# TG 53:1

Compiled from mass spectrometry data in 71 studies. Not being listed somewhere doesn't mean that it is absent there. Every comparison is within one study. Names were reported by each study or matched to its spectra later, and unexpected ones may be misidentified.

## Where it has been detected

blood plasma (Homo sapiens) — 12 studies
blood serum (Homo sapiens) — 6 studies
liver (Mus musculus) — 5 studies
blood plasma (Rattus norvegicus) — 4 studies
subcutaneous adipose tissue (Homo sapiens) — 3 studies
sciatic nerve (Mus musculus) — 3 studies
cerebral cortex (Mus musculus) — 3 studies
visceral adipose tissue (Homo sapiens) — 2 studies
Huh-7 Lok cells (Homo sapiens) — 2 studies
liver (Homo sapiens) — 2 studies
blood plasma (Mus musculus) — 2 studies
skeletal muscle (Mus musculus) — 2 studies
basal ganglia (Mus musculus) — 2 studies
cerebellum (Mus musculus) — 2 studies
hippocampus (Mus musculus) — 2 studies
hypothalamus (Mus musculus) — 2 studies
medulla (Mus musculus) — 2 studies
midbrain (Mus musculus) — 2 studies
olfactory bulb (Mus musculus) — 2 studies
pons (Mus musculus) — 2 studies
thalamus (Mus musculus) — 2 studies
lung airways (Mus musculus) — 2 studies
liver (Rattus norvegicus) — 2 studies
eggs (Aedes albopictus) — 1 study
bulb (Allium sativum) — 1 study
blood plasma (Bos taurus) — 1 study
uterine flush (Bos taurus) — 1 study
follicular fluid (Bos taurus) — 1 study
duodenum (Canis lupus familiaris) — 1 study
ileum (Canis lupus familiaris) — 1 study
MDA-MB-468 cells (Homo sapiens) — 1 study
adipocytes (Homo sapiens) — 1 study
urine (Homo sapiens) — 1 study
Huh7 cells (Homo sapiens) — 1 study
pancreatic cyst fluid (Homo sapiens) — 1 study
skeletal muscle (Homo sapiens) — 1 study
muscle (Homo sapiens) — 1 study
K562 cells (Homo sapiens) — 1 study
prostate (Homo sapiens) — 1 study
22Rv1 cells (Homo sapiens) — 1 study
HCT116 cells (Homo sapiens) — 1 study
intestinal lumen (Homo sapiens) — 1 study
stool (Homo sapiens) — 1 study
Hep3B cells (Homo sapiens) — 1 study
juvenile whole animal (Metacarcinus magister) — 1 study
proximal small intestine (Mus musculus) — 1 study
distal small intestine (Mus musculus) — 1 study
dorsal root ganglion (Mus musculus) — 1 study
retina (Mus musculus) — 1 study
epididymal adipose tissue (Mus musculus) — 1 study
cecum (Mus musculus) — 1 study
cecum (Mus musculus with Bacteroides thetaiotaomicron) — 1 study
kidney (Mus musculus) — 1 study
heart (Mus musculus) — 1 study
inguinal adipose tissue (Mus musculus) — 1 study
perigonadal adipose tissue (Mus musculus) — 1 study
MC38 tumor (Mus musculus) — 1 study
visceral adipose tissue (Mus musculus) — 1 study
feces (Mus musculus) — 1 study
supraspinatus muscle (Rattus norvegicus) — 1 study
distal colon (Rattus norvegicus) — 1 study
colon (Rattus norvegicus) — 1 study
intestinal neoplasm (Rattus norvegicus) — 1 study
blood serum (Rattus norvegicus) — 1 study
gastrocnemius muscle (Rattus norvegicus) — 1 study
kidney (Rattus norvegicus) — 1 study
lung (Rattus norvegicus) — 1 study
brown adipose tissue (Rattus norvegicus) — 1 study
fruit (Solanum lycopersicum) — 1 study

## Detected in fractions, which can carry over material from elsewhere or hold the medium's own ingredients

culture medium (Homo sapiens) — 1 study

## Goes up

db/db diabetic vs db/m control [blood plasma of mice]: 2.2x (n=5)
after meal vs before meal, control low-fat diet [blood plasma of rats fed a low-fat control diet]: 2.5x (n=10)
after meal vs before meal, high-fat diet [blood plasma of rats fed a high-fat diet]: 2.6x (n=10)
high-fat diet vs low-fat control diet, before meal [blood plasma of rats fed a high-fat diet vs blood plasma of rats fed a low-fat control diet]: 3.7x (n=10)
high-fat diet vs low-fat control diet, after meal [blood plasma of rats fed a high-fat diet vs blood plasma of rats fed a low-fat control diet]: 3.3x (n=10)
high fat diet vs control diet, in Chchd10 S55L mutant mice [serum of 250-day-old female mice]: 1.8x (n=6)
high-fat diet vs control diet, at 16 weeks [dorsal root ganglia of male C57BL/6 mice]: 3.5x (n=10)
high-fat diet vs control diet, at 24 weeks [dorsal root ganglia of male C57BL/6 mice]: 3.5x (n=10)
outer layer of 3D spheroid vs 2D monolayer [human HCT 116 colon carcinoma cells]: 4.3x (n=4)
1000 nM methotrexate (24 h) vs vehicle [human K562 cells]: 2.2x (n=10)
high-fat diet vs control diet after lactation, control diet from mother and during lactation [liver of adult male C57BL/6JRcc mice]: 10x (n=3)
high-fat diet for offspring vs control diet, mothers on control diet [liver of adult male C57BL/6 mice]: 9.5x (n=5)
high-fat diet for mother and offspring vs control diet for both [liver of adult male C57BL/6 mice]: 8.8x (n=4)
high-fat diet for mother and offspring vs control diet for both, in macrophage Hif1a knockout [liver of adult male C57BL/6 mice]: 15x (n=5)
370 µM homocysteine for 8 h vs 100 µM methionine at 0 h [human MDA-MB-468 breast cancer cells]: 1.5x (n=3)
db/db diabetic vs db/m control [sciatic nerve of mice]: 1.5x (n=10)
60 days after rotator cuff tear vs before tear [left supraspinatus muscle of rats]: 4.8x (n=5)
high fat diet vs control diet [visceral adipose tissue of C57BL/6 mice bearing MC38 tumors]: 2x (n=5)

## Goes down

6 months vs baseline on the Ornish diet [plasma of obese postmenopausal breast cancer survivors on the Ornish diet weight-loss program]: 1.6x (n=10)
high-fat diet vs control diet, at 16 weeks [blood plasma of male C57BL/6 mice]: 1.7x (n=10)
diet reversal to 10% fat vs continued high-fat diet, at 24 weeks [dorsal root ganglia of male C57BL/6 mice]: 5x (n=10)
diet reversal to 10% fat vs continued high-fat diet, both with streptozotocin, at 24 weeks [dorsal root ganglia of male C57BL/6 mice]: 2.8x (n=10)
oleic acid (24 h) vs basal medium, in PNPLA3(I148M) cells [human Hep3B cells expressing PNPLA3(I148M)]: 1.8x (n=12)

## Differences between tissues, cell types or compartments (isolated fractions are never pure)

cerebellum vs cerebral cortex [brain regions of 92-week-old wild-type C57BL/6N mice]: 1.6x lower (n=16)